# CDK5RAP3 (CDK5 regulatory subunit associated protein 3), Macaca fascicularis

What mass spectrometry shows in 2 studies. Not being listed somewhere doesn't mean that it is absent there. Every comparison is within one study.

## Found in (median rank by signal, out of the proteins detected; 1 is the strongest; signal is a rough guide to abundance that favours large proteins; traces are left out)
- spinal cord [rank 2300 of 5200 (1 study)]
- cerebral cortex [rank 3100 of 5300 (1 study)]
- liver [rank 2800 of 4300 (1 study)]